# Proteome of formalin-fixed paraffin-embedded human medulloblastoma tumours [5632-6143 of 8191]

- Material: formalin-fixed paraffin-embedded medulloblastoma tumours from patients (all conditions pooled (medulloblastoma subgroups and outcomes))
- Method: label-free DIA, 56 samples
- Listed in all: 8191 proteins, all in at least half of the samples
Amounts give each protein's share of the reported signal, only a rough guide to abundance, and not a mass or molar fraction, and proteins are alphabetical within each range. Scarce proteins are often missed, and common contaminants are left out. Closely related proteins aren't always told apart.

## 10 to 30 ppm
- Kynurenine/alpha-aminoadipate aminotransferase, mitochondrial (AADAT)
- Alpha- and gamma-adaptin-binding protein p34 (AAGAB)
- ATP-binding cassette sub-family C member 4 (ABCC4)
- Tyrosine-protein kinase ABL1 (ABL1)
- Acyl-CoA synthetase short-chain family member 3, mitochondrial (ACSS3)
- Activin receptor type-1 (ACVR1)
- Protein AHNAK2 (AHNAK2)
- Allograft inflammatory factor 1-like (AIF1L)
- CD166 antigen (ALCAM)
- Activating molecule in BECN1-regulated autophagy protein 1 (AMBRA1)
- Anaphase-promoting complex subunit 5 (ANAPC5)
- Ankyrin repeat domain-containing protein 13D (ANKRD13D)
- Serine/threonine-protein phosphatase 6 regulatory ankyrin repeat subunit B (ANKRD44)
- Ankyrin repeat domain-containing protein 50 (ANKRD50)
- AP-5 complex subunit zeta-1 (AP5Z1)
- Amyloid-beta A4 precursor protein-binding family A member 1 (APBA1)
- Apolipoprotein C-II (APOC2)
- Brefeldin A-inhibited guanine nucleotide-exchange protein 2 (ARFGEF2)
- Rho GTPase-activating protein 18 (ARHGAP18)
- Armadillo repeat-containing X-linked protein 1 (ARMCX1)
- Armadillo-like helical domain-containing protein 3 (ARMH3)
- Arrestin domain-containing protein 1 (ARRDC1)
- Arsenite methyltransferase (AS3MT)
- Arf-GAP with SH3 domain, ANK repeat and PH domain-containing protein 2 (ASAP2)
- Activating signal cointegrator 1 complex subunit 1 (ASCC1)
- Asporin (ASPN)
- ATPase family AAA domain-containing protein 3B (ATAD3B)
- Caytaxin (ATCAY)
- Autophagy-related protein 2 homolog A (ATG2A)
- Autophagy protein 5 (ATG5)
- Phospholipid-transporting ATPase IH (ATP11A)
- Copper-transporting ATPase 1 (ATP7A)
- Probable phospholipid-transporting ATPase IIB (ATP9B)
- All-trans retinoic acid-induced differentiation factor (ATRAID)
- BAG family molecular chaperone regulator 4 (BAG4)
- Bromodomain adjacent to zinc finger domain protein 2A (BAZ2A)
- Protein PTHB1 (BBS9)
- Branched-chain alpha-ketoacid dehydrogenase kinase (BCKDK)
- Bridge-like lipid transfer protein family member 2 (BLTP2)
- BRCA1-associated protein (BRAP)
- Butyrophilin subfamily 3 member A3 (BTN3A3)
- Uncharacterized protein C19orf47 (C19orf47)
- Protein C1orf43 (C1orf43)
- Calcineurin-binding protein cabin-1 (CABIN1)
- Voltage-dependent calcium channel gamma-2 subunit (CACNG2)
- Calcium-dependent secretion activator 2 (CADPS2)
- Calbindin (CALB1)
- Caspase recruitment domain-containing protein 19 (CARD19)
- Protein CASC3 (CASC3)
- Caskin-1 (CASKIN1)
- Caspase-1 (CASP1)
- Caspase-9 (CASP9)
- Cytosolic arginine sensor for mTORC1 subunit 2 (CASTOR2)
- G2/mitotic-specific cyclin-B1 (CCNB1)
- Serine-rich coiled-coil domain-containing protein 1 (CCSER1)
- CD81 antigen (CD81)
- Cadherin-11 (CDH11)
- Centromere protein F (CENPF)
- Centromere protein T (CENPT)
- Centrosomal protein of 170 kDa protein B (CEP170B)
- Centrosomal protein 43 (CEP43)
- Centrosomal protein of 44 kDa (CEP44)
- Centrosomal protein of 68 kDa (CEP68)
- Complement factor D (CFD)
- Chromatin assembly factor 1 subunit B (CHAF1B)
- Chromodomain-helicase-DNA-binding protein 6 (CHD6)
- Serine/threonine-protein kinase Chk1 (CHEK1)
- Rab proteins geranylgeranyltransferase component A 1 (CHM)
- Charged multivesicular body protein 5 (CHMP5)
- Chromosome transmission fidelity protein 18 homolog (CHTF18)
- Corepressor interacting with RBPJ 1 (CIR1)
- Claudin domain-containing protein 1 (CLDND1)
- Dual specificity protein kinase CLK2 (CLK2)
- Dual specificity protein kinase CLK3 (CLK3)
- Calsyntenin-2 (CLSTN2)
- Protein CMSS1 (CMSS1)
- Contactin-2 (CNTN2)
- Cytochrome c oxidase assembly factor 6 homolog (COA6)
- Cochlin (COCH)
- Procollagen galactosyltransferase 2 (COLGALT2)
- COMM domain-containing protein 7 (COMMD7)
- Ubiquinone biosynthesis O-methyltransferase, mitochondrial (COQ3)
- Carboxypeptidase N subunit 2 (CPN2)
- Peroxisomal carnitine O-octanoyltransferase (CROT)
- CREB-regulated transcription coactivator 3 (CRTC3)
- Casein kinase I isoform gamma-3 (CSNK1G3)
- Cystathionine gamma-lyase (CTH)
- Beta-catenin-interacting protein 1 (CTNNBIP1)
- Cathepsin F (CTSF)
- Cytoplasmic tRNA 2-thiolation protein 1 (CTU1)
- CUE domain-containing protein 1 (CUEDC1)
- CUE domain-containing protein 2 (CUEDC2)
- Cullin-7 (CUL7)
- Cytochrome P450 20A1 (CYP20A1)
- Disheveled-associated activator of morphogenesis 1 (DAAM1)
- Diacylglycerol lipase-alpha (DAGLA)
- D-amino-acid oxidase (DAO)
- Death-associated protein kinase 3 (DAPK3)
- Death domain-associated protein 6 (DAXX)
- DET1- and DDB1-associated protein 1 (DDA1)
- Phospholipase DDHD1 (DDHD1)
- C-myc promoter-binding protein (DENND4A)
- Desumoylating isopeptidase 1 (DESI1)
- DNA fragmentation factor subunit beta (DFFB)
- Diacylglycerol kinase alpha (DGKA)
- Dehydrogenase/reductase SDR family member 4 (DHRS4)
- Disks large-associated protein 1 (DLGAP1)
- Dynein axonemal assembly factor 5 (DNAAF5)
- DnaJ homolog subfamily C member 30, mitochondrial (DNAJC30)
- Dedicator of cytokinesis protein 3 (DOCK3)
- Deoxyhypusine hydroxylase (DOHH)
- Dolichol-phosphate mannosyltransferase subunit 3 (DPM3)
- Dipeptidyl peptidase 8 (DPP8)
- Dysbindin (DTNBP1)
- Segment polarity protein dishevelled homolog DVL-3 (DVL3)
- Dymeclin (DYM)
- Cytoplasmic dynein 2 intermediate chain 2 (DYNC2I2)
- Dual specificity tyrosine-phosphorylation-regulated kinase 1B (DYRK1B)
- Transcription factor E2F4 (E2F4)
- Enoyl-CoA hydratase domain-containing protein 3, mitochondrial (ECHDC3)
- Protein EFR3 homolog A (EFR3A)
- Probable RNA-binding protein EIF1AD (EIF1AD)
- eIF-2-alpha kinase GCN2 (EIF2AK4)
- Elongator complex protein 4 (ELP4)
- Elongator complex protein 5 (ELP5)
- Endoglin (ENG)
- General transcription and DNA repair factor IIH helicase/translocase subunit XPB (ERCC3)
- Endoplasmic reticulum-Golgi intermediate compartment protein 2 (ERGIC2)
- Endothelial cell-selective adhesion molecule (ESAM)
- EVI5-like protein (EVI5L)
- Exosome complex component RRP40 (EXOSC3)
- Exostosin-2 (EXT2)
- Acyl-CoA (8-3)-desaturase (FADS1)
- Protein FAM118B (FAM118B)
- Protein FAM124A (FAM124A)
- Protein FAM234A (FAM234A)
- Protein FAM32A (FAM32A)
- Protein FAM8A1 (FAM8A1)
- Filamin-binding LIM protein 1 (FBLIM1)
- F-box only protein 11 (FBXO11)
- F-box only protein 4 (FBXO4)
- F-box only protein 42 (FBXO42)
- F-box only protein 7 (FBXO7)
- F-box/WD repeat-containing protein 9 (FBXW9)
- IgGFc-binding protein (FCGBP)
- Ficolin-3 (FCN3)
- Protein fem-1 homolog B (FEM1B)
- Fibroblast growth factor 1 (FGF1)
- FGFR1 oncogene partner 2 (FGFR1OP2)
- Fibroleukin (FGL2)
- FH1/FH2 domain-containing protein 1 (FHOD1)
- Peptidyl-prolyl cis-trans isomerase FKBP11 (FKBP11)
- FK506-binding protein-like (FKBPL)
- Ribitol 5-phosphate transferase FKRP (FKRP)
- Leucine-rich repeat transmembrane protein FLRT3 (FLRT3)
- Protein FMC1 homolog (FMC1)
- Formin-like protein 1 (FMNL1)
- Formin-like protein 3 (FMNL3)
- Forkhead box protein O3 (FOXO3)
- FAD-dependent oxidoreductase domain-containing protein 2 (FOXRED2)
- Follistatin-related protein 5 (FSTL5)
- Plasma alpha-L-fucosidase (FUCA2)
- Frataxin, mitochondrial (FXN)
- GRB2-associated-binding protein 2 (GAB2)
- Galactose-1-phosphate uridylyltransferase (GALT)
- GATA zinc finger domain-containing protein 1 (GATAD1)
- GRIP and coiled-coil domain-containing protein 2 (GCC2)
- ADP-ribosylation factor-binding protein GGA3 (GGA3)
- Glucose-induced degradation protein 8 homolog (GID8)
- Glycerol kinase (GK)
- Glutaredoxin-related protein 5, mitochondrial (GLRX5)
- GEM-interacting protein (GMIP)
- GMP reductase 1 (GMPR)
- Golgin subfamily A member 1 (GOLGA1)
- Golgi integral membrane protein 4 (GOLIM4)
- EKC/KEOPS complex subunit GON7 (GON7)
- Platelet glycoprotein V (GP5)
- Platelet glycoprotein IX (GP9)
- G patch domain-containing protein 1 (GPATCH1)
- Glycerophosphocholine phosphodiesterase GPCPD1 (GPCPD1)
- Phosphatidylinositol-glycan-specific phospholipase D (GPLD1)
- Protein Aster-B (GRAMD1B)
- Glutathione S-transferase theta-1 (GSTT1)
- tRNA-queuosine alpha-mannosyltransferase (GTDC1)
- GTP-binding protein 10 (GTPBP10)
- Guanylate cyclase soluble subunit alpha-2 (GUCY1A2)
- 3-hydroxyanthranilate 3,4-dioxygenase (HAAO)
- Hemoglobin subunit theta-1 (HBQ1)
- Host cell factor 2 (HCFC2)
- Methyltransferase HEMK2 (HEMK2)
- Protein HIRA (HIRA)
- HLA class II histocompatibility antigen, DP alpha 1 chain (HLA-DPA1)
- HLA class II histocompatibility antigen, DP beta 1 chain (HLA-DPB1)
- Biotin--protein ligase (HLCS)
- Non-histone chromosomal protein HMG-17 (HMGN2)
- Heme oxygenase 1 (HMOX1)
- Homer protein homolog 1 (HOMER1)
- HSPB1-associated protein 1 (HSPBAP1)
- Islet cell autoantigen 1-like protein (ICA1L)
- ICOS ligand (ICOSLG)
- Iduronate 2-sulfatase (IDS)
- Intraflagellar transport protein 122 homolog (IFT122)
- Intraflagellar transport protein 56 (IFT56)
- Intraflagellar transport protein 70A (IFT70A)
- Immunoglobulin superfamily DCC subclass member 4 (IGDCC4)
- DNA-binding protein SMUBP-2 (IGHMBP2)
- Immunoglobulin heavy variable 1-46 (IGHV1-46)
- Immunoglobulin heavy variable 3-15 (IGHV3-15)
- IgLON family member 5 (IGLON5)
- Inner centromere protein (INCENP)
- Inhibitor of growth protein 3 (ING3)
- Inhibitor of growth protein 5 (ING5)
- Insulinoma-associated protein 1 (INSM1)
- Interferon regulatory factor 3 (IRF3)
- Interferon regulatory factor 9 (IRF9)
- Insulin receptor substrate 2 (IRS2)
- Integrin alpha-4 (ITGA4)
- Integrin alpha-X (ITGAX)
- Protein ITPRID2 (ITPRID2)
- Intersectin-2 (ITSN2)
- Protein Jade-1 (JADE1)
- Protein Jade-3 (JADE3)
- Tyrosine-protein kinase JAK1 (JAK1)
- Junctional adhesion molecule B (JAM2)
- KAT8 regulatory NSL complex subunit 2 (KANSL2)
- Histone acetyltransferase KAT6A (KAT6A)
- BTB/POZ domain-containing protein KCTD2 (KCTD2)
- BTB/POZ domain-containing protein KCTD7 (KCTD7)
- Lysine-specific demethylase 3A (KDM3A)
- Kinesin-like protein KIF2C (KIF2C)
- Kelch domain-containing protein 4 (KLHDC4)
- Kelch-like protein 26 (KLHL26)
- Krev interaction trapped protein 1 (KRIT1)
- LETM1 domain-containing protein 1 (LETMD1)
- Galectin-8 (LGALS8)
- Protein lin-54 homolog (LIN54)
- Protein lin-7 homolog B (LIN7B)
- Protein lin-9 homolog (LIN9)
- LLGL scribble cell polarity complex component 2 (LLGL2)
- Limb region 1 protein homolog (LMBR1)
- Leiomodin-1 (LMOD1)
- Lon protease homolog 2, peroxisomal (LONP2)
- Apolipoprotein(a) (LPA)
- Leucine-rich repeats and immunoglobulin-like domains protein 2 (LRIG2)
- Leucine-rich repeat flightless-interacting protein 1 (LRRFIP1)
- Leucine-rich repeat neuronal protein 1 (LRRN1)
- Leucine zipper protein 1 (LUZP1)
- Lysosomal-trafficking regulator (LYST)
- MAD2L1-binding protein (MAD2L1BP)
- Membrane-associated guanylate kinase, WW and PDZ domain-containing protein 2 (MAGI2)
- Mannosyl-oligosaccharide 1,2-alpha-mannosidase IB (MAN1A2)
- Dual specificity mitogen-activated protein kinase kinase 3 (MAP2K3)
- Mitogen-activated protein kinase kinase kinase 2 (MAP3K2)
- Mitogen-activated protein kinase kinase kinase 5 (MAP3K5)
- Methylmalonyl-CoA epimerase, mitochondrial (MCEE)
- Microspherule protein 1 (MCRS1)
- Midkine (MDK)
- Mediator of RNA polymerase II transcription subunit 11 (MED11)
- Mediator of RNA polymerase II transcription subunit 8 (MED8)
- 12S rRNA N(4)-cytidine methyltransferase METTL15 (METTL15)
- rRNA N(6)-adenosine-methyltransferase METTL5 (METTL5)
- RNA-binding E3 ubiquitin-protein ligase MEX3C (MEX3C)
- Microfibrillar-associated protein 2 (MFAP2)
- Alpha-1,6-mannosyl-glycoprotein 2-beta-N-acetylglucosaminyltransferase (MGAT2)
- Mitochondrial genome maintenance exonuclease 1 (MGME1)
- E3 ubiquitin-protein ligase MIB1 (MIB1)
- MICAL-like protein 1 (MICALL1)
- Protein MIS12 homolog (MIS12)
- Malonyl-CoA decarboxylase, mitochondrial (MLYCD)
- Matrix metalloproteinase-15 (MMP15)
- Motile sperm domain-containing protein 2 (MOSPD2)
- U3 small nucleolar ribonucleoprotein protein MPP10 (MPHOSPH10)
- MPN domain-containing protein (MPND)
- Large ribosomal subunit protein bL35m (MRPL35)
- Large ribosomal subunit protein mL40 (MRPL40)
- Large ribosomal subunit protein mL63 (MRPL57)
- Small ribosomal subunit protein uS10m (MRPS10)
- Myocardin-related transcription factor B (MRTFB)
- Myb/SANT-like DNA-binding domain-containing protein 7 (MSANTD7)
- Male-specific lethal 1 homolog (MSL1)
- Phosphatidylinositol-3,5-bisphosphate 3-phosphatase MTMR14 (MTMR14)
- Mitochondrial nucleoid-associated protein 1 (MTNAP1)
- Interferon-induced GTP-binding protein Mx1 (MX1)
- Unconventional myosin-Ie (MYO1E)
- Unconventional myosin-If (MYO1F)
- NGFI-A-binding protein 1 (NAB1)
- NADH dehydrogenase [ubiquinone] 1 alpha subcomplex subunit 1 (NDUFA1)
- Neurofilament heavy polypeptide (NEFH)
- Serine/threonine-protein kinase Nek7 (NEK7)
- Neurogenic differentiation factor 2 (NEUROD2)
- NFATC2-interacting protein (NFATC2IP)
- Protein Niban 1 (NIBAN1)
- Neuronal pentraxin-2 (NPTX2)
- Neuropilin-2 (NRP2)
- Kinetochore-associated protein NSL1 homolog (NSL1)
- Non-structural maintenance of chromosomes element 1 homolog (NSMCE1)
- Cytosolic 5'-nucleotidase 3A (NT5C3A)
- Protein N-terminal glutamine amidohydrolase (NTAQ1)
- Netrin-G2 (NTNG2)
- Nuclear valosin-containing protein-like (NVL)
- 2-oxoglutarate dehydrogenase-like, mitochondrial (OGDHL)
- Optineurin (OPTN)
- Origin recognition complex subunit 4 (ORC4)
- 3-oxoacyl-[acyl-carrier-protein] synthase, mitochondrial (OXSM)
- Endoplasmic reticulum protein SC65 (P3H4)
- Protein mono-ADP-ribosyltransferase PARP12 (PARP12)
- Protein mono-ADP-ribosyltransferase PARP16 (PARP16)
- Protein mono-ADP-ribosyltransferase PARP4 (PARP4)
- PAX-interacting protein 1 (PAXIP1)
- Protein piccolo (PCLO)
- cGMP-specific 3',5'-cyclic phosphodiesterase (PDE5A)
- Retrotransposon-derived protein PEG10 (PEG10)
- PiggyBac transposable element-derived protein 5 (PGBD5)
- Phosphatase and actin regulator 2 (PHACTR2)
- Phagosome assembly factor 1 (PHAF1)
- Polyhomeotic-like protein 3 (PHC3)
- Sesquipedalian-1 (PHETA1)
- PHD finger protein 21A (PHF21A)
- Phytanoyl-CoA dioxygenase domain-containing protein 1 (PHYHD1)
- GPI ethanolamine phosphate transferase 1 (PIGN)
- GPI ethanolamine phosphate transferase 3, catalytic subunit (PIGO)
- Phosphatidylserine decarboxylase proenzyme, mitochondrial (PISD)
- Pleckstrin (PLEK)
- Phospholipid phosphatase-related protein type 3 (PLPPR3)
- Xaa-Arg dipeptidase (PM20D2)
- PMS1 protein homolog 1 (PMS1)
- Probable thioesterase PNKD (PNKD)
- Paraneoplastic antigen Ma1 (PNMA1)
- DNA polymerase iota (POLI)
- DNA-directed RNA polymerase I subunit RPA2 (POLR1B)
- DNA-directed RNA polymerase II subunit RPB9 (POLR2I)
- DNA-directed RNA polymerase III subunit RPC2 (POLR3B)
- Nuclear envelope pore membrane protein POM 121C (POM121C)
- Protein O-mannose kinase (POMK)
- Proteasome maturation protein (POMP)
- Protein O-mannosyl-transferase 2 (POMT2)
- Ribonuclease P protein subunit p20 (POP7)
- Liprin-alpha-2 (PPFIA2)
- Protein phosphatase 1 regulatory subunit 12B (PPP1R12B)
- Protein phosphatase 1 regulatory subunit 14A (PPP1R14A)
- Protein phosphatase 1 regulatory subunit 1A (PPP1R1A)
- Protein phosphatase 1 regulatory subunit 1B (PPP1R1B)
- Serine/threonine-protein phosphatase 4 regulatory subunit 3B (PPP4R3B)
- Inactive tyrosine-protein kinase PRAG1 (PRAG1)
- PR domain zinc finger protein 10 (PRDM10)
- Prickle-like protein 2 (PRICKLE2)
- 5'-AMP-activated protein kinase subunit beta-1 (PRKAB1)
- Serine/threonine-protein kinase D2 (PRKD2)
- Serine/threonine-protein kinase D3 (PRKD3)
- cGMP-dependent protein kinase 1 (PRKG1)
- PRKR-interacting protein 1 (PRKRIP1)
- Endothelial protein C receptor (PROCR)
- Proline dehydrogenase 1, mitochondrial (PRODH)
- Proteasome assembly chaperone 3 (PSMG3)
- Receptor-type tyrosine-protein phosphatase epsilon (PTPRE)
- Receptor-type tyrosine-protein phosphatase eta (PTPRJ)
- Receptor-type tyrosine-protein phosphatase kappa (PTPRK)
- Purine-rich element-binding protein gamma (PURG)
- PWWP domain-containing protein 2A (PWWP2A)
- Peroxisomal membrane protein 2 (PXMP2)
- Glutamyl-tRNA(Gln) amidotransferase subunit A, mitochondrial (QRSL1)
- Glutamine and serine-rich protein 1 (QSER1)
- Ras-related protein Rab-32 (RAB32)
- Ras-related protein Rab-34 (RAB34)
- Ras-related protein Rab-39A (RAB39A)
- Ras-related protein Rab-3C (RAB3C)
- Geranylgeranyl transferase type-2 subunit beta (RABGGTB)
- Ras association domain-containing protein 8 (RASSF8)
- RanBP-type and C3HC4-type zinc finger-containing protein 1 (RBCK1)
- RNA binding protein fox-1 homolog 3 (RBFOX3)
- Retinoblastoma-like protein 2 (RBL2)
- RNA-binding motif protein, X-linked 2 (RBMX2)
- Calcipressin-1 (RCAN1)
- Arginine-glutamic acid dipeptide repeats protein (RERE)
- Reticulophagy regulator 2 (RETREG2)
- All-trans-retinol 13,14-reductase (RETSAT)
- Regulator of G-protein signaling 7 (RGS7)
- Rho-related GTP-binding protein RhoC (RHOC)
- Serine/threonine-protein kinase RIO1 (RIOK1)
- Receptor-interacting serine/threonine-protein kinase 1 (RIPK1)
- Rho family-interacting cell polarization regulator 2 (RIPOR2)
- E3 ubiquitin-protein ligase RNF169 (RNF169)
- E3 ubiquitin-protein ligase RNF25 (RNF25)
- Inactive tyrosine-protein kinase transmembrane receptor ROR1 (ROR1)
- Ras-responsive element-binding protein 1 (RREB1)
- RING finger and SPRY domain-containing protein 1 (RSPRY1)
- Protein S100-A16 (S100A16)
- Protein Smaug homolog 2 (SAMD4B)
- Secretogranin-2 (SCG2)
- Sex comb on midleg-like protein 2 (SCML2)
- Protein sidekick-2 (SDK2)
- Selenoprotein M (SELENOM)
- Protein adenylyltransferase SelO, mitochondrial (SELENOO)
- Protein SERAC1 (SERAC1)
- Serine incorporator 5 (SERINC5)
- Histone-lysine N-methyltransferase SETD2 (SETD2)
- Probable helicase senataxin (SETX)
- SH3 domain-binding protein 2 (SH3BP2)
- SH2 domain-containing adapter protein D (SHD)
- SH2 domain-containing adapter protein F (SHF)
- Signal-induced proliferation-associated 1-like protein 2 (SIPA1L2)
- Signal-induced proliferation-associated 1-like protein 3 (SIPA1L3)
- NAD-dependent protein deacetylase sirtuin-3, mitochondrial (SIRT3)
- Solute carrier family 12 member 7 (SLC12A7)
- Sodium-dependent phosphate transporter 2 (SLC20A2)
- Proton-coupled zinc antiporter SLC30A1 (SLC30A1)
- Solute carrier family 35 member E1 (SLC35E1)
- Zinc transporter ZIP11 (SLC39A11)
- Schlafen family member 5 (SLFN5)
- Ribosome biogenesis protein SLX9 homolog (SLX9)
- Mothers against decapentaplegic homolog 1 (SMAD1)
- Telomerase-binding protein EST1A (SMG6)
- Nonsense-mediated mRNA decay factor SMG7 (SMG7)
- Sorting nexin-8 (SNX8)
- Transcription factor Sp2 (SP2)
- Spermatogenesis-associated serine-rich protein 2 (SPATS2)
- SPATS2-like protein (SPATS2L)
- Spindlin interactor and repressor of chromatin-binding protein (SPINDOC)
- Protein spinster homolog 1 (SPNS1)
- Signal peptide peptidase-like 2B (SPPL2B)
- SPRY domain-containing protein 7 (SPRYD7)
- Serine/arginine repetitive matrix protein 4 (SRRM4)
- STARD3 N-terminal-like protein (STARD3NL)
- Serine/threonine-protein kinase 25 (STK25)
- Serine/threonine-protein kinase 32C (STK32C)
- Serine/threonine-protein kinase 38-like (STK38L)
- Synapse-associated protein 1 (SYAP1)
- Synaptotagmin-like protein 4 (SYTL4)
- E3 ubiquitin-protein ligase synoviolin (SYVN1)
- KICSTOR complex protein SZT2 (SZT2)
- Transforming acidic coiled-coil-containing protein 1 (TACC1)
- Transcriptional adapter 2-beta (TADA2B)
- Transcription initiation factor TFIID subunit 12 (TAF12)
- Transcription initiation factor TFIID subunit 9 (TAF9)
- Transport and Golgi organization protein 2 homolog (TANGO2)
- RISC-loading complex subunit TARBP2 (TARBP2)
- Deoxyribonuclease TATDN1 (TATDN1)
- TBC1 domain family member 4 (TBC1D4)
- Tectonic-3 (TCTN3)
- Transcriptional enhancer factor TEF-1 (TEAD1)
- Tectonin beta-propeller repeat-containing protein 2 (TECPR2)
- Trimethylguanosine synthase (TGS1)
- Mitochondrial import inner membrane translocase subunit Tim21 (TIMM21)
- Metalloproteinase inhibitor 1 (TIMP1)
- TERF1-interacting nuclear factor 2 (TINF2)
- Bax inhibitor 1 (TMBIM6)
- Transmembrane protein 132B (TMEM132B)
- Transmembrane protein 214 (TMEM214)
- Transmembrane protein with metallophosphoesterase domain (TMPPE)
- Thiol S-methyltransferase TMT1B (TMT1B)
- Protein O-mannosyl-transferase TMTC3 (TMTC3)
- Tonsoku-like protein (TONSL)
- Torsin-1B (TOR1B)
- Targeting protein for Xklp2 (TPX2)
- TNF receptor-associated factor 2 (TRAF2)
- TNF receptor-associated factor 3 (TRAF3)
- E3 ubiquitin-protein ligase TRIM21 (TRIM21)
- Tripartite motif-containing protein 67 (TRIM67)
- Pachytene checkpoint protein 2 homolog (TRIP13)
- Thyroid receptor-interacting protein 6 (TRIP6)
- tRNA (adenine(58)-N(1))-methyltransferase catalytic subunit TRMT61A (TRMT61A)
- tRNA selenocysteine 1-associated protein 1 (TRNAU1AP)
- Transient receptor potential cation channel subfamily M member 3 (TRPM3)
- Tetratricopeptide repeat protein 13 (TTC13)
- Gamma-taxilin (TXLNG)
- S-adenosyl-L-methionine-dependent tRNA 4-demethylwyosine synthase TYW1 (TYW1)
- Ubiquitin-conjugating enzyme E2 B (UBE2B)
- Ubiquitin-conjugating enzyme E2 C (UBE2C)
- NEDD8-conjugating enzyme UBE2F (UBE2F)
- Ubiquitin-conjugating enzyme E2 H (UBE2H)
- Ubiquitin-like protein 7 (UBL7)
- Upstream-binding protein 1 (UBP1)
- Serine/threonine-protein kinase ULK1 (ULK1)
- Netrin receptor UNC5D (UNC5D)
- Ubiquinol-cytochrome c reductase complex assembly factor 2 (UQCC2)
- Cytochrome b-c1 complex subunit 6, mitochondrial (UQCRH)
- Unconventional prefoldin RPB5 interactor 1 (URI1)
- Ubiquitin carboxyl-terminal hydrolase 34 (USP34)
- U3 small nucleolar RNA-associated protein 15 homolog (UTP15)
- UV radiation resistance-associated gene protein (UVRAG)
- Valine--tRNA ligase, mitochondrial (VARS2)
- Tubulinyl-Tyr carboxypeptidase 1 (VASH1)
- Guanine nucleotide exchange factor VAV2 (VAV2)
- Transcription cofactor vestigial-like protein 4 (VGLL4)
- WASH complex subunit 3 (WASHC3)
- GATOR2 complex protein WDR24 (WDR24)
- WD repeat-containing protein 3 (WDR3)
- Integrator complex assembly factor WDR73 (WDR73)
- WAS/WASL-interacting protein family member 3 (WIPF3)
- Xaa-Pro aminopeptidase 3 (XPNPEP3)
- Transcriptional coactivator YAP1 (YAP1)
- Protein YIPF3 (YIPF3)
- Protein yippee-like 5 (YPEL5)
- Threonylcarbamoyl-AMP synthase (YRDC)
- Zinc finger and BTB domain-containing protein 14 (ZBTB14)
- Zinc finger CCCH-type antiviral protein 1-like (ZC3HAV1L)
- Zinc finger CCHC-type and RNA-binding motif-containing protein 1 (ZCRB1)
- Palmitoyltransferase ZDHHC5 (ZDHHC5)
- Zinc finger translocation-associated protein (ZFTA)
- Zinc finger FYVE domain-containing protein 9 (ZFYVE9)
- Zinc finger matrin-type protein 2 (ZMAT2)
- Zinc finger protein 14 (ZNF14)
- Zinc finger protein 273 (ZNF273)
- Zinc finger protein 280D (ZNF280D)
- Zinc finger protein 460 (ZNF460)
- Zinc finger protein 48 (ZNF48)
- Zinc finger protein 589 (ZNF589)
- Zinc finger protein 593 (ZNF593)
- Zinc finger protein 672 (ZNF672)
- Zinc finger protein 827 (ZNF827)
- Zinc finger protein 91 (ZNF91)
- Protein zwilch homolog (ZWILCH)